== Proteins in nasal secretions of human adults without chronic rhinosinusitis [1-387 of 1550] ==

Nasal secretions were collected from adults without chronic rhinosinusitis, who served as controls in a study of the disease. Nasal fluid is a mix of mucus from glands and goblet cells, plasma proteins that leak from blood vessels, and material shed from the surface epithelium. Some donors had taken antibiotics in the three months before sampling and others had not.

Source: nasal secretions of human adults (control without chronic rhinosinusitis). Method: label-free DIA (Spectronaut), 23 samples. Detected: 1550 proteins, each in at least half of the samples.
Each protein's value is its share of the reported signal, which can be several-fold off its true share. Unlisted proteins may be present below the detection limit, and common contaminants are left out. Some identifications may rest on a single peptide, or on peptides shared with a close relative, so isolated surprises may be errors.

1. ALB [P02768] [42%]
2. IGHA1 [P01876] [4.8%]
3. IGHA2 [P01877] [3.4%]
4. IGHV1-69/IGHV1-46 [P01742] [2.1%]
5. TF [P02787] [2%]
6. PIGR [P01833] [1.3%]
7. HBB [P68871] [1.2%]
8. IGHG2 [P01859] [1.2%]
9. APOA1 [P02647] [0.85%]
10. HBA1 [P69905] [0.82%]
11. IGHG1 [A0A087WV47] [0.73%]
12. ACTB [P60709] [0.71%]
13. LTF [P02788] [0.69%]
14. IGLV1-40 [P01703] [0.68%]
15. IGHV3-33 [P01772] [0.66%]
16. SERPINA1 [P01009] [0.62%]
17. IGLC2 [P0DOY2] [0.6%]
18. S100A6 [P06703] [0.57%]
19. AZGP1 [P25311] [0.53%]
20. IGHV3-48 [P01763] [0.47%]
21. IGKV3-11 [A0A087WZW8] [0.46%]
22. TTR [P02766] [0.42%]
23. HBD [P02042] [0.42%]
24. IGLL5 [A0A087WYR4] [0.38%]
25. IGHG3 [A0A087WVW2] [0.38%]
26. S100P [P25815] [0.38%]
27. ZG16B [Q96DA0] [0.37%]
28. IGKC [A0A087WYL9] [0.36%]
29. C3 [P01024] [0.33%]
30. SERPINA3 [P01011] [0.31%]
31. ALDH3A1 [P30838] [0.29%]
32. HPX [P02790] [0.29%]
33. ORM1 [P02763] [0.28%]
34. IGLV1-51 [P01701] [0.25%]
35. IGHV3-72 [A0A0B4J1Y9] [0.25%]
36. IGHV3-23 [P01764] [0.24%]
37. HP [P00738] [0.24%]
38. ENO1 [P06733] [0.24%]
39. S100A9 [P06702] [0.23%]
40. GC [P02774] [0.23%]
41. LYZ [P61626] [0.22%]
42. IGHG4 [P01861] [0.22%]
43. GSTA1 [P08263] [0.21%]
44. PRDX1 [Q06830] [0.21%]
45. GSTP1 [P09211] [0.21%]
46. DZIP1 [Q86YF9] [0.2%]
47. IGKV2-28 [A0A087X1V9] [0.2%]
48. UBB [B4DV12] [0.19%]
49. FAHD1 [Q6P587] [0.19%]
50. HSPB1 [P04792] [0.19%]
51. SERPINB10 [P48595] [0.18%]
52. ALDH2 [P05091] [0.18%]
53. ENO2 [P09104] [0.17%]
54. AHSG [P02765] [0.17%]
55. YWHAZ [P63104] [0.16%]
56. TALDO1 [P37837] [0.16%]
57. CALM2 [H0Y7A7] [0.16%]
58. SERPING1 [P05155] [0.16%]
59. CFL1 [P23528] [0.16%]
60. JCHAIN [P01591] [0.15%]
61. TFEC [O14948] [0.15%, found in 20 of 23]
62. IGLL1 [P15814] [0.14%, found in 22 of 23]
63. PFN1 [P07737] [0.14%]
64. KNG1 [P01042] [0.14%]
65. TMSB4X [P62328] [0.14%]
66. ORM2 [P19652] [0.14%]
67. IGLV3-21 [P80748] [0.13%]
68. IGKV3-15 [P01624] [0.13%]
69. A1BG [P04217] [0.13%]
70. PLS3 [P13797] [0.13%]
71. APOA2 [P02652] [0.12%]
72. PRDX5 [P30044] [0.12%]
73. A2M [P01023] [0.12%]
74. IGKV1-5 [P01602] [0.12%]
75. RELCH [Q9P260] [0.12%]
76. CTSD [P07339] [0.12%]
77. IGKV1-17 [P01599] [0.12%]
78. STXBP5 [Q5T5C0] [0.11%]
79. MDH1 [P40925] [0.11%]
80. IGKV3-20 [P01619] [0.11%]
81. IGHV3OR16-13 [A0A075B7E8] [0.11%]
82. PRB3 [Q04118] [0.11%]
83. BPIFA1 [Q9NP55] [0.11%]
84. GSN [P06396] [0.11%]
85. S100A4 [P26447] [0.1%]
86. PTPA [Q15257] [0.1%]
87. TXN [P10599] [0.097%]
88. LEG1 [Q6P5S2] [0.096%]
89. S100A8 [P05109] [0.096%]
90. CHMP2B [Q9UQN3] [0.095%]
91. CAPS [Q13938] [0.094%, found in 22 of 23]
92. HSPA1A [P08107] [0.094%]
93. CLC [Q05315] [0.093%]
94. PKM [P14618] [0.093%]
95. B2M [P61769] [0.092%]
96. ARHGDIB [P52566] [0.089%]
97. PUS10 [Q3MIT2] [0.088%]
98. ALDH1A3 [P47895] [0.087%]
99. FABP5 [Q01469] [0.087%]
100. SELENBP1 [Q13228] [0.086%]
101. ALDH1A1 [P00352] [0.086%]
102. PRDX4 [Q13162] [0.086%]
103. CSTB [P04080] [0.083%]
104. ALDOA [P04075] [0.079%]
105. RYR2 [Q92736] [0.078%]
106. IDH3A [H0YLI6] [0.078%]
107. ITIH2 [P19823] [0.077%]
108. TCN1 [P20061] [0.076%]
109. FGB [P02675] [0.076%]
110. PEBP1 [P30086] [0.074%]
111. SCGB1D2 [O95969] [0.074%]
112. AGT [P01019] [0.073%]
113. TPI1 [P60174] [0.068%]
114. NCL [P19338] [0.067%]
115. KRT8 [P05787] [0.067%]
116. PARK7 [Q99497] [0.067%]
117. S100A11 [P31949] [0.067%]
118. ASS1 [P00966] [0.067%]
119. PPIA [P62937] [0.065%]
120. GAPDH [P04406] [0.064%]
121. CP [P00450] [0.064%]
122. ADGRL2 [O95490] [0.063%]
123. SERPINF2 [P08697] [0.063%]
124. UTS2 [O95399] [0.063%]
125. GULP1 [Q9UBP9] [0.063%]
126. CLU [P10909] [0.062%]
127. CST3 [P01034] [0.06%]
128. DMBT1 [Q9UGM3] [0.06%]
129. KRT19 [P08727] [0.06%]
130. ACTA1 [A6NL76] [0.059%]
131. IGKV1D-33 [P01593] [0.058%]
132. ITIH1 [P19827] [0.057%]
133. ALOX15 [P16050] [0.057%]
134. IGHV3-53 [P01767] [0.056%]
135. AKR1A1 [P14550] [0.055%]
136. IGHM [A0A087WYJ9] [0.055%]
137. FGA [P02671] [0.054%]
138. PGD [P52209] [0.054%]
139. CALM1 [E7ETZ0] [0.052%, found in 20 of 23]
140. LRG1 [P02750] [0.052%]
141. CDC5L [Q99459] [0.052%]
142. HSPA8 [P11142] [0.051%]
143. APOD [P05090] [0.051%]
144. TAGLN2 [P37802] [0.051%]
145. HNRNPA2B1 [P22626] [0.05%]
146. AMBP [P02760] [0.05%]
147. AGR2 [O95994] [0.05%]
148. PRDX6 [P30041] [0.05%]
149. IGHV3-7 [P01780] [0.049%]
150. ZNF587B [E7ETH6] [0.049%]
151. BPIFB1 [Q8TDL5] [0.049%]
152. SFN [P31947] [0.049%]
153. FAT2 [Q9NYQ8] [0.048%, found in 14 of 23]
154. PGK1 [P00558] [0.047%]
155. COTL1 [Q14019] [0.047%]
156. CAP1 [Q01518] [0.046%]
157. A00001 [0.046%]
158. MUC7 [Q8TAX7] [0.046%]
159. ADH1C [P00326] [0.046%, found in 22 of 23]
160. VTN [P04004] [0.046%]
161. LCN2 [P80188] [0.045%]
162. H2AZ1/H2AZ2 [P0C0S5] [0.045%, found in 22 of 23]
163. FGG [P02679] [0.045%]
164. PRR4 [Q16378] [0.045%]
165. SOD1 [P00441] [0.044%]
166. CLIC1 [O00299] [0.044%]
167. HBA2 [G3V1N2] [0.044%, found in 19 of 23]
168. IGKV1-16 [P04430] [0.043%]
169. LCN15 [Q6UWW0] [0.043%]
170. DIAPH1 [O60610] [0.043%]
171. C4A [P0C0L4] [0.042%]
172. PRB4 [E7EXA8] [0.042%]
173. LDHA [P00338] [0.042%]
174. APOA4 [P06727] [0.042%]
175. SLPI [P03973] [0.042%]
176. IGLV1-47 [P01700] [0.042%]
177. IGKV4-1 [P06312] [0.042%]
178. MSN [P26038] [0.042%]
179. IGHV1-2 [P23083] [0.041%]
180. MIF [P14174] [0.041%]
181. SERPINB1 [P30740] [0.04%]
182. CNDP2 [Q96KP4] [0.04%]
183. AKR1C1 [Q04828] [0.04%]
184. ADH7 [P40394] [0.04%]
185. TRIM25 [Q14258] [0.04%, found in 20 of 23]
186. CYB5R3 [P00387] [0.039%]
187. RBP4 [P02753] [0.038%]
188. AFM [P43652] [0.038%]
189. GDI2 [P50395] [0.038%]
190. HSP90AA1 [P07900] [0.038%]
191. MSMB [P08118] [0.038%]
192. RTL9 [Q8NET4] [0.038%, found in 22 of 23]
193. CORO1A [P31146] [0.038%]
194. GPI [P06744] [0.038%]
195. ACTG1 [I3L1U9] [0.038%]
196. CA1 [P00915] [0.037%, found in 22 of 23]
197. PTMA [P06454] [0.037%]
198. LGALS3BP [Q08380] [0.037%]
199. P4HB [P07237] [0.037%]
200. GLOD4 [Q9HC38] [0.037%]
201. THBS4 [P35443] [0.037%]
202. ARHGDIA [P52565] [0.036%]
203. TIMP1 [P01033] [0.036%]
204. TTN [Q8WZ42] [0.036%]
205. GSTO1 [P78417] [0.035%]
206. DBI [P07108] [0.034%]
207. LCP1 [P13796] [0.034%]
208. APOH [P02749] [0.034%]
209. S100A7L2 [Q5SY68] [0.034%, found in 22 of 23]
210. CAT [P04040] [0.033%]
211. MCM6 [Q14566] [0.032%]
212. IGKV1-39 [P01597] [0.031%]
213. GSTA2 [P09210] [0.031%, found in 21 of 23]
214. MMP9 [P14780] [0.031%]
215. PGAM1 [P18669] [0.03%]
216. BASP1 [P80723] [0.03%]
217. ELANE [P08246] [0.03%]
218. LDHB [P07195] [0.029%]
219. SH3BGRL3 [Q9H299] [0.029%]
220. SERPINC1 [P01008] [0.029%]
221. YWHAB [P31946] [0.029%]
222. TMSB10 [P63313] [0.029%]
223. TXNRD1 [Q16881] [0.029%]
224. RAN [P62826] [0.028%]
225. RDX [P35241] [0.027%]
226. PRDX2 [P32119] [0.027%]
227. IGHD [P01880] [0.027%, found in 21 of 23]
228. ARHGEF18 [Q6ZSZ5] [0.027%, found in 19 of 23]
229. SH3BGRL [O75368] [0.027%]
230. CROCC [Q5TZA2] [0.027%]
231. IGLV1-44 [P01699] [0.026%]
232. RAB1B [Q9H0U4] [0.026%]
233. CDK1 [P06493] [0.026%, found in 21 of 23]
234. CSE1L [P55060] [0.026%]
235. B4E1Z4 (Complement C2) [0.026%]
236. SERPINA6 [P08185] [0.026%]
237. HSP90AB1 [P08238] [0.026%]
238. FOLR2 [E7EU04] [0.025%]
239. IDH1 [O75874] [0.025%]
240. HSPE1 [P61604] [0.025%]
241. H1-5 [P16401] [0.025%]
242. SCFD1 [Q8WVM8] [0.025%]
243. HSPA1L [P34931] [0.025%, found in 18 of 23]
244. EEF1A1/EEF1A1P5 [P68104] [0.025%]
245. HBG1 [P69891] [0.025%, found in 22 of 23]
246. SUMO2 [P61956] [0.024%]
247. SERPINB6 [P35237] [0.024%]
248. RPS28 [P62857] [0.024%]
249. ARHGAP25 [P42331] [0.024%]
250. RHOC [P08134] [0.024%]
251. PSAP [P07602] [0.024%]
252. IGKV1-33 [P01594] [0.024%, found in 18 of 23]
253. GCN1 [Q92616] [0.024%, found in 22 of 23]
254. PML [P29590] [0.024%, found in 15 of 23]
255. LUM [P51884] [0.024%]
256. CRISP3 [P54108] [0.023%]
257. LTA4H [P09960] [0.023%]
258. TUFT1 [Q9NNX1] [0.023%, found in 20 of 23]
259. ITIH4 [Q14624] [0.023%]
260. TPM3 [P06753] [0.023%]
261. MYL6 [P60660] [0.022%]
262. SIRT3 [Q9NTG7] [0.022%]
263. UBE2N [P61088] [0.022%]
264. RAC1 [P63000] [0.022%]
265. WFDC2 [Q14508] [0.022%]
266. THAP5 [Q7Z6K1] [0.022%]
267. CALR [P27797] [0.022%]
268. IGHV3-30 [P01768] [0.022%, found in 22 of 23]
269. GALE [Q14376] [0.021%]
270. SLC6A2 [P23975] [0.021%]
271. PDE4DIP [Q5VU43] [0.021%]
272. UBA1 [P22314] [0.021%]
273. KLKB1 [P03952] [0.021%]
274. GSS [P48637] [0.021%]
275. LGALS3 [P17931] [0.021%]
276. CTSB [P07858] [0.021%]
277. IGLV7-43 [P04211] [0.021%]
278. RAD23B [P54727] [0.021%]
279. FCGBP [Q9Y6R7] [0.021%]
280. GOT1 [P17174] [0.021%]
281. HEBP2 [Q9Y5Z4] [0.02%]
282. WDR1 [O75083] [0.02%]
283. LPO [P22079] [0.02%]
284. NAMPT [P43490] [0.02%]
285. IQGAP1 [P46940] [0.02%]
286. SAMHD1 [Q9Y3Z3] [0.02%]
287. YWHAE [P62258] [0.02%]
288. FKBP1A [P62942] [0.02%]
289. DEFA1/DEFA3 [P59665] [0.02%]
290. NHERF1 [O14745] [0.02%]
291. CMPK1 [P30085] [0.019%]
292. CDH1 [P12830] [0.019%]
293. CAMP [P49913] [0.019%, found in 21 of 23]
294. AKR1D1 [P51857] [0.019%, found in 20 of 23]
295. IGKV1D-12 [P01611] [0.019%]
296. IGLV3-25 [P01717] [0.019%]
297. GLRX [P35754] [0.019%]
298. BRD8 [Q9H0E9] [0.019%]
299. EEF1G [P26641] [0.019%]
300. SCGB1A1 [P11684] [0.019%]
301. ZNF33B [Q06732] [0.018%]
302. BPIFB2 [Q8N4F0] [0.018%]
303. TXNDC17 [Q9BRA2] [0.018%]
304. IGLV8-61 [A0A075B6I0] [0.018%, found in 18 of 23]
305. EFHD2 [Q96C19] [0.018%]
306. HNRNPD [Q14103] [0.018%]
307. PLTP [P55058] [0.018%]
308. NUCB2 [P80303] [0.018%]
309. TYMP [P19971] [0.018%]
310. ACTN1 [P12814] [0.018%]
311. RAB7A [P51149] [0.018%]
312. NANS [Q9NR45] [0.018%]
313. RAB6A [P20340] [0.018%]
314. VCL [P18206] [0.017%]
315. RAB11B [Q15907] [0.017%]
316. CUTA [O60888] [0.017%]
317. PON1 [P27169] [0.017%]
318. HPR [P00739] [0.017%]
319. QSOX1 [O00391] [0.017%]
320. HNRNPK [P61978] [0.017%]
321. SAA2-SAA4 [A0A096LPE2] [0.017%, found in 22 of 23]
322. HRG [P04196] [0.016%]
323. SCGB2A2 [Q13296] [0.016%, found in 17 of 23]
324. TPPP3 [Q9BW30] [0.016%, found in 21 of 23]
325. HSPA5 [P11021] [0.016%]
326. SERPIND1 [P05546] [0.016%]
327. DDT [P30046] [0.016%]
328. XPNPEP1 [Q9NQW7] [0.016%]
329. PGLS [O95336] [0.016%]
330. TFRC [P02786] [0.016%]
331. AHNAK [Q09666] [0.016%]
332. PDLIM1 [O00151] [0.016%]
333. F2 [P00734] [0.016%]
334. H1-2 [P16403] [0.016%]
335. TUBB [P07437] [0.016%]
336. CTNNB1 [P35222] [0.016%]
337. CS [O75390] [0.016%]
338. USP7 [Q93009] [0.015%, found in 18 of 23]
339. FBP2 [O00757] [0.015%, found in 20 of 23]
340. PYGB [P11216] [0.015%]
341. HABP2 [Q14520] [0.015%]
342. S100A12 [P80511] [0.015%, found in 21 of 23]
343. RNPEP [Q9H4A4] [0.015%]
344. TUBA1B [P68363] [0.015%]
345. ASAH1 [Q13510] [0.015%]
346. IGHV4-34 [P06331] [0.015%]
347. TMEM198 [Q66K66] [0.015%, found in 22 of 23]
348. STIP1 [P31948] [0.015%]
349. NUTF2 [P61970] [0.015%]
350. SET [Q01105] [0.015%]
351. GLO1 [Q04760] [0.015%]
352. YWHAG [P61981] [0.015%]
353. AKR1B10 [O60218] [0.015%]
354. AMOTL1 [Q8IY63] [0.014%, found in 22 of 23]
355. ADH5 [P11766] [0.014%]
356. IGLV2-14 [P01704] [0.014%, found in 22 of 23]
357. KRT18 [P05783] [0.014%]
358. MMP8 [P22894] [0.014%]
359. RNASE3 [P12724] [0.014%]
360. IGLV2-11 [P01706] [0.014%]
361. H2BC12/H2BC12L/H2BC5/… [O60814] [0.014%]
362. PFN2 [P35080] [0.014%, found in 20 of 23]
363. MUC5B [Q9HC84] [0.014%]
364. MPO [P05164] [0.014%]
365. EPPK1 [P58107] [0.014%, found in 21 of 23]
366. TBCA [O75347] [0.014%]
367. DPP3 [Q9NY33] [0.014%]
368. NUMA1 [Q14980] [0.014%, found in 21 of 23]
369. EEF2 [P13639] [0.014%]
370. APOC3 [P02656] [0.014%, found in 22 of 23]
371. PDIA3 [P30101] [0.014%]
372. UGP2 [Q16851] [0.013%]
373. IGLV3-19 [P01714] [0.013%]
374. AGAP2 [Q99490] [0.013%, found in 20 of 23]
375. SYNE2 [Q8WXH0] [0.013%, found in 14 of 23]
376. CAPZB [P47756] [0.013%]
377. DNAH8 [A0A075B6F3] [0.013%]
378. APOE [P02649] [0.013%]
379. G6PD [P11413] [0.013%]
380. PKLR [P30613] [0.013%]
381. H1-4 [P10412] [0.013%]
382. HDGF [P51858] [0.013%, found in 22 of 23]
383. TUBB4B [P68371] [0.013%]
384. KLC4 [Q9NSK0] [0.013%, found in 20 of 23]
385. EWSR1 [Q01844] [0.013%]
386. PSME1 [Q06323] [0.013%]
387. NME2 [P22392] [0.013%]

Albumin dominates, followed by secretory immunoglobulin A and its transporter, the polymeric immunoglobulin receptor, which carries dimeric IgA across the epithelium into the mucus. Other plasma proteins such as serotransferrin, apolipoprotein A-I, alpha-1-antitrypsin and haptoglobin rank high, along with antimicrobial lactotransferrin and lysozyme. Hemoglobin subunits are also prominent, so some samples likely contain a little blood.